# MAZ (Myc-associated zinc finger protein) in Homo sapiens [P56270] (entries 1 to 179 of 358)

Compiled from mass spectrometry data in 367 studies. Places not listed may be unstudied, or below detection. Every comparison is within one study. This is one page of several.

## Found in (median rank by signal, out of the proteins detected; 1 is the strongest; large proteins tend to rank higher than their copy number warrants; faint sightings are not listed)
• OV231 cells — no. 740 of 7200 (1 study)
• HEK293T cells (Homo sapiens with Severe acute respiratory syndrome coronavirus 2) — no. 790 of 5200 (1 study)
• OV81.2 cells — no. 940 of 7200 (1 study)
• Merkel cell carcinoma xenograft tumor (Homo sapiens with Mus musculus) — no. 1300 of 11000 (1 study)
• PEO1 cells — no. 1000 of 6300 (1 study)
• Huh7 xenograft tumor (Homo sapiens with Mus musculus) — no. 940 of 4400 (1 study)
• D283 Med cells — no. 1400 of 9600 (1 study)
• neurons — no. 1300 of 5800 (1 study)
• Flp-In T-REx 293 cells — no. 1500 of 8300 (1 study)
• cancer cell lines — no. 1400 of 7300 (1 study)
• SEM cells — no. 1600 of 8100 (1 study)
• 293T cells — no. 1400 of 5400 (2 studies, 800 to 2000)
• double-positive cells — no. 1500 of 5800 (1 study)
• ChiPS4 cells — no. 1200 of 3900 (1 study)
• CD34+ hematopoietic stem/progenitor cells — no. 1700 of 7000 (1 study)
• HEK293 cells — no. 1800 of 6600 (35 studies, middle half 1300 to 2400)
• HEK293T cells — no. 1600 of 5500 (30 studies, middle half 1100 to 2400)
• 293T cells (Homo sapiens with Severe acute respiratory syndrome coronavirus 2) — no. 2000 of 7600 (1 study)
• MO3.13 cells — no. 990 of 1700 (1 study)
• RCC4 cells — no. 1900 of 6300 (1 study)
• HK-2 cells (Homo sapiens with Severe acute respiratory syndrome coronavirus 2) — no. 1600 of 4300 (1 study)
• H4 neuroglioma cells — no. 1400 of 3500 (1 study)
• mammary xenograft tumor (Homo sapiens with Mus musculus) — no. 2300 of 8100 (1 study)
• hESC-derived organoids — no. 2100 of 7200 (1 study)
• Flp-In 293 cells — no. 2200 of 7700 (1 study)
• neural progenitor cells — no. 2200 of 7300 (3 studies, 1900 to 3200)
• pluripotent stem cells — no. 2000 of 5600 (1 study)
• RS4;11 cells — no. 2000 of 5800 (1 study)
• telencephalic organoids — no. 2100 of 5900 (1 study)
• MD55A3 cells — no. 2400 of 7700 (1 study)
• A549 cells (Homo sapiens with Influenza B virus) — no. 2000 of 5300 (1 study)
• kidney organoids — no. 1800 of 4200 (1 study)
• QBI-293 cells — no. 2400 of 7000 (1 study)
• Expi293F cells — no. 1700 of 3400 (1 study)
• HEK293 Flp-In cells — no. 2700 of 8400 (1 study)
• 1321N1 cells — no. 3100 of 11000 (1 study)
• brainstem organoids — no. 1700 of 3000 (1 study)
• pluripotent stem cell-derived neurons — no. 2000 of 4100 (1 study)
• IMR-32 cells — no. 1800 of 3200 (1 study)
• A549-ACE2 cells — no. 2300 of 5400 (2 studies, 1500 to 3200)
• NB4 cells — no. 2400 of 6000 (1 study)
• BE(2)-C cells — no. 2800 of 7400 (1 study)
• T-REx-293 cells — no. 2700 of 7100 (2 studies, 1900 to 3500)
• A549-ACE2 cells (Homo sapiens with Severe acute respiratory syndrome coronavirus 2) — no. 2400 of 5400 (2 studies, 1500 to 3300)
• Ishikawa cells — no. 2400 of 5400 (2 studies, 1900 to 2800)
• SK-N-BE(2) cells (Homo sapiens with Human alphaherpesvirus 3) — no. 2400 of 5600 (1 study)
• Huh7 cells (Homo sapiens with Severe acute respiratory syndrome coronavirus 2) — no. 2900 of 7600 (1 study)
• PLB-985 cells — no. 2500 of 5900 (1 study)
• T-ALL cells — no. 2300 of 4800 (2 studies, 1300 to 3300)
• NT2-D1 cells — no. 2300 of 4800 (1 study)
• 2-cell embryo — no. 2600 of 6100 (1 study)
• embryoid bodies — no. 2900 of 7200 (1 study)
• diffuse intrinsic pontine glioma cells — no. 1700 of 2600 (1 study)
• MCF-7 cells — no. 2900 of 7200 (13 studies, middle half 2600 to 3600)
• WaGa cells (Homo sapiens with Merkel cell polyomavirus) — no. 2100 of 4000 (1 study)
• THP-1 cells — no. 2700 of 6000 (7 studies, 1600 to 3400)
• OVCAR-3 cells — no. 3200 of 8700 (2 studies, 1300 to 5100)
• RD cells (Homo sapiens with Enterovirus A71) — no. 1800 of 2600 (1 study)
• induced pluripotent stem cells — no. 3000 of 7800 (12 studies, middle half 2500 to 3800)
• LPS141 cells — no. 3100 of 8200 (1 study)
• OPM-2 cells — no. 3100 of 8100 (1 study)
• MM6 cells — no. 2700 of 5900 (1 study)
• TEX cells — no. 2900 of 6800 (1 study)
• iPSC-derived cardiomyocytes — no. 3300 of 8800 (2 studies, 2200 to 4400)
• SK-OV-3 cells — no. 2200 of 3900 (1 study)
• OCI-AML2 cells — no. 2600 of 5200 (2 studies, 2400 to 2700)
• thymus — no. 2000 of 3100 (1 study)
• K562 cells — no. 2900 of 6500 (14 studies, middle half 2200 to 3500)
• H9 embryonic stem cells — no. 2400 of 4600 (1 study)
• Ramos cells — no. 2600 of 5400 (4 studies, 1700 to 3800)
• A375 cells — no. 2900 of 6200 (3 studies, 2300 to 4700)
• peripheral blood leukocytes — no. 2300 of 4100 (1 study)
• mammary epithelial and breast cancer cell lines — no. 2400 of 4300 (1 study)
• BeWo b30 cells — no. 2300 of 4000 (1 study)
• acute myeloid leukemia cells — no. 2400 of 4300 (1 study)
• A549 cells (Homo sapiens with Human adenovirus C serotype 5) — no. 2700 of 5600 (1 study)
• LP-1 cells — no. 3300 of 8100 (1 study)
• iPSC-derived neuronal cells — no. 3200 of 7600 (1 study)
• KG-1a cells — no. 2900 of 6000 (1 study)
• U937 cells — no. 2700 of 5400 (4 studies, 2200 to 3700)
• OCI-Ly1 cells — no. 3300 of 7900 (1 study)
• 1BR3-hTERT cells — no. 3200 of 7400 (1 study)
• THP-1 cells (Homo sapiens with Semliki Forest virus) — no. 2600 of 4900 (1 study)
• SKM-1 cells — no. 2900 of 6000 (1 study)
• HSB-2 cells — no. 2200 of 3300 (1 study)
• Jurkat cells — no. 3000 of 6300 (10 studies, middle half 2000 to 3600)
• PL-21 cells — no. 2900 of 5700 (1 study)
• HCCLM3 cells — no. 2900 of 5800 (1 study)
• MDA-MB-468 cells — no. 3900 of 11000 (1 study)
• Mono-Mac-6 cells — no. 2900 of 6000 (1 study)
• BLM cells — no. 3400 of 7700 (1 study)
• iPSC-derived myoblasts — no. 2900 of 5700 (1 study)
• skin tumor — no. 3100 of 6500 (1 study)
• JJN-3 cells — no. 3600 of 8400 (1 study)
• UT-7 cells — no. 3000 of 5900 (1 study)
• BxPC-3 cells — no. 2300 of 3400 (2 studies)
• NCI-H1975 cells — no. 3500 of 7900 (1 study)
• ALL-SIL cells — no. 2300 of 3300 (1 study)
• SIG-M5 cells — no. 3000 of 5800 (1 study)
• stem cell-derived islets — no. 2700 of 4700 (1 study)
• KARPAS-45 cells — no. 2300 of 3400 (1 study)
• P12-ICHIKAWA cells — no. 2300 of 3300 (1 study)
• SK-N-BE(2) cells — no. 3200 of 6600 (2 studies, 2600 to 3900)
• MOLT-16 cells — no. 2300 of 3400 (1 study)
• HCT116 cells — no. 3700 of 8300 (7 studies, 3200 to 4600)
• ML-2 cells — no. 3100 of 5800 (1 study)
• patient-derived glioblastoma cells — no. 2600 of 4100 (1 study)
• SK-MEL-28 cells — no. 4300 of 11000 (1 study)
• blastocyst — no. 3100 of 5800 (1 study)
• Hep3B2.1-7 cells — no. 3400 of 6600 (1 study)
• KG-1 cells — no. 3200 of 6000 (1 study)
• adrenal gland — no. 3300 of 6300 (1 study)
• HL-60 cells — no. 3100 of 5400 (3 studies, 930 to 3700)
• LS180 cells — no. 4400 of 11000 (1 study)
• OCI-AML3 cells — no. 3300 of 6000 (1 study)
• ME-1 cells — no. 3200 of 5800 (1 study)
• EOL-1 cells — no. 3300 of 5900 (1 study)
• SD-1 cells — no. 3200 of 5700 (1 study)
• RC-K8 cells — no. 3800 of 7800 (1 study)
• SK-MEL-147 cells — no. 3800 of 8000 (1 study)
• LM3 cells — no. 3100 of 5300 (1 study)
• keratinocytes — no. 2800 of 4300 (1 study)
• HEL92.1.7 cells — no. 3300 of 5800 (1 study)
• AC16 cells — no. 3500 of 6500 (2 studies, 2600 to 4400)
• SK-MEL-2 cells — no. 3900 of 8000 (1 study)
• MOLM-13 cells — no. 3300 of 5800 (3 studies, 1100 to 5000)
• BT-549 cells — no. 3800 of 7500 (1 study)
• SKOV3-IP1 cells — no. 3500 of 6300 (1 study)
• MV4-11 cells — no. 3600 of 6700 (4 studies, 2000 to 5200)
• prostate cancer cells — no. 4300 of 9600 (1 study)
• NCI-H660 cells — no. 4300 of 9500 (1 study)
• SK-N-SH cells (Homo sapiens with Severe acute respiratory syndrome coronavirus 2) — no. 3000 of 4600 (1 study)
• A431 cells — no. 4000 of 8000 (2 studies, 3800 to 4100)
• A549-ACE2 cells (Homo sapiens with Severe acute respiratory syndrome-related coronavirus) — no. 3300 of 5700 (1 study)
• embryonic stem cells — no. 3800 of 7200 (5 studies, 1500 to 4300)
• U2OS cells — no. 3800 of 7400 (7 studies, 2100 to 5500)
• Calu-3 cells — no. 3800 of 7400 (1 study)
• iPSC-derived neurons — no. 3000 of 4600 (3 studies, 2300 to 4400)
• SET-2 cells — no. 3400 of 5900 (1 study)
• CD4+ T cells — no. 3900 of 7700 (2 studies, 3200 to 4600)
• medulloblastoma — no. 3900 of 7700 (2 studies, 3600 to 4200)
• iPSC-derived cardiac cells — no. 3700 of 6800 (1 study)
• proximal tubular epithelial cells — no. 3600 of 6400 (1 study)
• iPSC-derived neural cells — no. 4100 of 8300 (1 study)
• naive T cells — no. 3300 of 5400 (1 study)
• CD4+CCR6+ T cells — no. 3200 of 5000 (1 study)
• Caco-2 cells — no. 3900 of 7400 (1 study)
• NCI-H929 cells — no. 4200 of 8500 (1 study)
• 22Rv1 cells — no. 3600 of 6200 (2 studies, 2700 to 4400)
• SW620 cells — no. 4100 of 7900 (1 study)
• OCI-AML5 cells — no. 3500 of 5900 (1 study)
• Kasumi-1 cells — no. 3500 of 5900 (1 study)
• SH-SY5Y cells — no. 4000 of 7500 (8 studies, middle half 3400 to 4400)
• MDA-MB-231 cells — no. 4000 of 7500 (4 studies, 2200 to 5500)
• NCI-H2030 cells — no. 3700 of 6500 (2 studies, 3500 to 4000)
• JeKo-1 cells — no. 3500 of 5500 (1 study)
• iPSC-derived cardioids — no. 3200 of 4600 (1 study)
• astrocytes (Homo sapiens with Human immunodeficiency virus 1 with Severe acute respiratory syndrome coronavirus 2) — no. 3500 of 5600 (1 study)
• SW480 cells — no. 4200 of 7900 (1 study)
• Caco-2 cells (Homo sapiens with Severe acute respiratory syndrome coronavirus 2) — no. 3700 of 6300 (2 studies, 3600 to 3900)
• PSN1 cells — no. 4400 of 8900 (1 study)
• Calu-3 cells (Homo sapiens with Severe acute respiratory syndrome coronavirus 2) — no. 4100 of 7400 (1 study)
• Ewing sarcoma cells — no. 4100 of 7300 (1 study)
• medulloblastoma tumor — no. 4300 of 8300 (1 study)
• SNU-423 cells — no. 3900 of 6600 (1 study)
• DLD-1 cells — no. 4600 of 9300 (2 studies, 2700 to 6500)
• SNU-C5 cells (Homo sapiens with Escherichia coli) — no. 4600 of 9100 (1 study)
• A549 cells — no. 4300 of 8000 (4 studies, 2100 to 4900)
• mobilized peripheral blood CD34+ cells — no. 4400 of 8300 (1 study)
• peripheral blood mononuclear cells — no. 4000 of 6600 (1 study)
• astrocytes (Homo sapiens with Severe acute respiratory syndrome coronavirus 2) — no. 3700 of 5600 (1 study)
• cerebral organoids — no. 4100 of 6800 (3 studies, 2800 to 4300)
• HAP1 cells — no. 4200 of 7200 (7 studies, 2600 to 4900)
• NALM-6 cells — no. 4500 of 8100 (1 study)
• EGI-1 cells — no. 3800 of 5800 (1 study)
• KBM-7 cells — no. 4300 of 7500 (1 study)
• peripheral blood AML blasts — no. 3700 of 5500 (1 study)
• MM.1S cells — no. 4000 of 6400 (4 studies, 3200 to 4800)
• Huh7 cells — no. 4400 of 7600 (3 studies, 2900 to 5100)